== ITIH3 – Inter-alpha-trypsin inhibitor heavy chain H3, Sus scrofa ==

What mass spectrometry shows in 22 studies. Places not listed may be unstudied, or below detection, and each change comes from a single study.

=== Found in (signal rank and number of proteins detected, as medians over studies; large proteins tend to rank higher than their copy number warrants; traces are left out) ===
blood plasma	#67 of 1000 (1 study)
blood serum	#73 of 320 (1 study)
left atrium	#490 of 5200 (1 study)
right atrium	#490 of 5200 (1 study)
cerebrospinal fluid	#240 of 740 (1 study)
left ventricle	#710 of 5000 (1 study)
pituitary gland	#820 of 6400 (1 study)
right ventricle	#760 of 5000 (1 study)
longissimus dorsi muscle	#1000 of 5100 (1 study)
lung	#1400 of 6100 (1 study)
heart left ventricle	#1100 of 3500 (1 study)
lung upper lobe	#1000 of 2900 (1 study)
breast	#920 of 2200 (1 study)
fermented sausage (Sus scrofa with Lactococcus lactis)	#980 of 1900 (1 study)
lung lower lobe	#1400 of 3200 (1 study)
lung	#1900 of 4600 (1 study)
artery	#1300 of 2100 (1 study)
liver	#1800 of 3700 (2 studies, 600 to 2900)
heart	#1400 of 2400 (1 study)
skeletal muscle	#1800 of 3000 (1 study)
granulosa cells	#2400 of 4300 (1 study)
pancreas	#3100 of 6000 (1 study)
endometrium	#3300 of 5100 (1 study)

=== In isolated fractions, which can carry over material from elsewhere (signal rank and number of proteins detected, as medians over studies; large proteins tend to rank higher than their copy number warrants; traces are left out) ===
blood serum, depleted of abundant proteins	#28 of 390 (1 study)
blood plasma, depleted of abundant proteins	#78 of 1100 (1 study)
breast, decellularized extracellular matrix	#180 of 1300 (1 study)
heart, extracellular matrix	#130 of 530 (1 study)

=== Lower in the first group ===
6 months vs 0 months old, small-body Lijiang pigs — longissimus dorsi muscle of small-body Lijiang pigs — 1.7-fold (n=3)

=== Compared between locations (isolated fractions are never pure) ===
right atrium vs right ventricle — heart tissue biopsies of pigs — 2-fold higher (n=3)